Title: Lipids of mitochondria isolated from rat kidney cortex in streptozotocin diabetes (rows 1–266 of 533)

Mitochondria were isolated by differential centrifugation from the renal cortex of male Sprague Dawley rats and their lipids extracted for profiling. The rats were non-diabetic controls or had diabetes induced with streptozotocin, a toxin that destroys insulin-producing beta cells. The diabetic rats received either standard or intensive insulin treatment, which held them at severe or moderate hyperglycemia. This list pools all three groups to show which lipids the kidney mitochondrial preparation contains.

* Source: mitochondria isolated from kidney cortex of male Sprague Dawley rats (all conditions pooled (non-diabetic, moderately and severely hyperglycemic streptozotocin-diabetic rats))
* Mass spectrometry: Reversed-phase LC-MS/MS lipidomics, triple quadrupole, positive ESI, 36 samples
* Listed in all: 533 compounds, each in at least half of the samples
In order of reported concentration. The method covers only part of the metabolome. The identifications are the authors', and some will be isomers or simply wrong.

1. Cholesterol
2. PE 18:0_20:4
3. FA 20:4
4. FA 16:0
5. PS 38:4
6. SM 18:1;O2/16:0
7. FA 18:0
8. SM 18:1;O2/24:0
9. PE 16:0_20:4
10. PI 18:0_20:4
11. PC 16:0_20:4
12. PE P-16:0/20:4
13. FA 18:1
14. PE P-18:1/20:4
15. FA 18:2
16. DG 18:0_20:4
17. PE P-18:0/20:4
18. PC 18:0_20:4
19. Ubiquinone
20. SM 18:2;O2/24:0
21. PE 18:0_18:2
22. PE 38:5
23. PC 16:0_16:0
24. PS 38:3
25. SM 18:1;O2/24:1
26. PC 16:0_18:2
27. FA 22:6
28. PE 16:0_22:6
29. PC 16:0_18:1
30. PE 16:0_18:2
31. PC 18:0_18:2
32. LPE 20:4
33. DG 16:0_16:0
34. DG 16:0_18:1
35. PS 36:1
36. PE 18:1_18:2
37. LPC 20:4
38. PI 18:0_20:3
39. LPE 18:0
40. SM 40:1;O2
41. TG 51:0
42. PS 36:2
43. PC 38:5
44. PC 16:0_22:6
45. LPC 16:0
46. TG 50:1
47. PE P-16:0/22:6
48. LPC 18:0
49. DG 18:0_22:6
50. FA 20:3
51. LPI 20:4
52. CE 22:6
53. LPC 18:2
54. DG 18:0_18:2
55. Cer 18:1;O2/24:0
56. TG 52:2
57. LPC 18:1
58. PE 16:0_18:1
59. PE 18:1_18:1
60. DG 18:1_18:1
61. DG 16:0_20:4
62. PI 16:0_20:4
63. PE 18:0_18:1
64. PC 18:1_18:2
65. PE P-17:0/20:4
66. SM 18:0;O2/16:0
67. FA 22:5
68. TG 50:2
69. SM 41:1
70. LPE 18:1
71. SM 18:2;O2/16:0
72. PC 32:1
73. DG 16:0_18:2
74. PE 17:0_20:4
75. PC 38:6
76. TG 52:3
77. LPE 16:0
78. PE 18:0_22:6
79. DG 18:0_18:1
80. CE 18:1
81. PE P-16:0/18:1
82. PE 18:1_22:6
83. PC 18:0_18:1
84. TG 54:3
85. FA 22:4
86. PE P-18:1/18:1
87. PS 38:5
88. SM 44:1;O2
89. PE 18:0_20:3
90. PC 16:0_20:3
91. TG 52:1
92. PE P-18:1/22:6
93. FA 15:0
94. PC 16:0_18:0
95. LPE 18:2
96. FA 17:0
97. DG 18:1_18:2
98. SM 36:1;O2
99. FA 20:5
100. PI 36:2
101. PE P-16:0/18:2
102. PC P-38:5
103. CE 18:2
104. CE 20:4
105. PI 16:0_16:0
106. FA 14:0
107. DG 18:1_20:4
108. LPI 18:0
109. PC 18:1_18:1
110. PC P-16:0/20:4
111. PS 40:6
112. PC 18:2_18:2
113. PE P-18:0/22:6
114. PI 34:1
115. SM 18:2;O2/22:0
116. TG 54:4
117. PE 16:0_20:3
118. PC 18:0_22:6
119. FA 18:3
120. PI 38:5
121. SM 35:1;O2
122. DG 16:0_22:6
123. PI 34:0
124. PE P-18:1/18:2
125. SHexCer 18:1;O2/24:0;O
126. TG 48:1
127. TG 48:0
128. PE 18:0_22:5
129. PE P-18:0/18:1
130. PE O-38:5
131. CE 16:0
132. Cer 18:2;O2/24:0
133. SM 43:1;O2
134. Cer 18:1;O2/16:0
135. PG 34:1
136. PE P-18:0/18:2
137. Cer 18:1;O2/24:1
138. LPC 22:6
139. FA 20:2
140. SM 38:1;O2
141. TG 49:1
142. PE 18:0_22:4
143. PC 18:0_20:3
144. PE O-16:0/20:4
145. FA 17:1
146. TG 48:3
147. TG 52:4
148. PC 14:0_16:0
149. TG 54:5
150. TG 54:2
151. SM 44:2;O2
152. TG 50:0
153. PC 40:8
154. PE P-16:0/22:4
155. LPC 20:3
156. PI 18:0_22:5
157. PS 40:5
158. CE 22:5
159. PC O-34:1
160. PC 16:0_18:3
161. TG 50:3
162. CE 16:1
163. TG 48:2
164. SM 43:2
165. TG 54:6
166. DG 16:0_16:1
167. PE 16:0_20:5
168. PC 17:0_20:4
169. PE 16:1_20:4
170. PE O-18:0/20:4
171. PI 18:0_22:6
172. CE 14:0
173. PI 18:0_22:4
174. TG 56:7
175. PE P-16:0/22:5
176. PC 18:1_22:6
177. SM 18:2;O2/18:0
178. PI 18:0_18:1
179. PE P-20:0/20:4
180. PG 36:2
181. SM 18:2;O2/23:0
182. TG 51:2
183. TG 51:1
184. SM 17:1;O2/16:0
185. DG 18:2_20:4
186. LPE P-18:1
187. PE P-18:0/22:4
188. PC 31:0
189. DG 16:1_18:1
190. PC 16:0_20:5
191. DG 18:2_18:2
192. TG 56:6
193. PE 16:0_16:0
194. PE P-16:0/20:5
195. CE 20:3
196. PC 18:0_22:5
197. PC O-16:0/20:4
198. PI 38:6
199. PC O-38:5
200. Cer 18:1;O2/22:0
201. CE 15:0
202. LPE P-18:0
203. TG 54:1
204. Cer 18:2;O2/24:1
205. PE P-16:0/20:3
206. PE 20:0_20:4
207. PE 16:0_16:1
208. LPI 18:2
209. LPE P-16:0
210. TG 53:2
211. PC O-16:0/22:6
212. CE 22:4
213. PE P-18:1/20:5
214. PE 17:0_18:2
215. PE O-34:1
216. DG 18:1_22:6
217. PC 17:0_18:1
218. PA 36:4
219. PC 18:1_20:3
220. LPE 22:6
221. LPI 18:1
222. PE 34:3
223. PI 16:0_20:3
224. PE P-17:0/22:6
225. PC 16:1_20:4
226. PE P-18:0/20:5
227. PC 38:4
228. PC O-16:0/16:0
229. PC 38:2
230. DG 14:0_16:0
231. Sphingosine
232. PC 15:0_20:4
233. PE O-16:0/22:6
234. PA 36:3
235. PC P-16:0/18:1
236. PA 34:1
237. LPC 16:1
238. HexCer 18:1;O2/16:0
239. PC 33:1
240. CE 18:0
241. PE P-18:1/22:4
242. PE P-19:0/20:4
243. DG 18:1_20:3
244. PC 33:2
245. PE P-18:0/22:5
246. PC 33:0
247. PC 17:0_18:2
248. PC 38:7
249. HexCer 18:1;O2/24:0
250. LPC O-18:1
251. TG 56:8
252. LPC O-16:0
253. SM 18:2;O2/20:0
254. PC P-16:0/18:2
255. SM 39:1;O2
256. SM 18:0;O2/22:0
257. PE P-18:1/22:5
258. PE O-16:0/18:2
259. PE 17:0_18:1
260. SM 17:1;O2/24:1
261. PE 17:0_22:6
262. PE P-18:1/20:3
263. CE 24:6
264. CE 24:5
265. CE 24:4
266. PC O-34:2

Arachidonate (20:4) chains run through many of the top species, including PE, PI, PC, plasmalogen PE and free fatty acid, which fits the arachidonate-rich membranes of kidney cortex. Ubiquinone, the electron carrier of the respiratory chain, ranks near the top. The preparation is a crude centrifugation pellet, so cholesterol and sphingomyelin likely come partly from other membranes.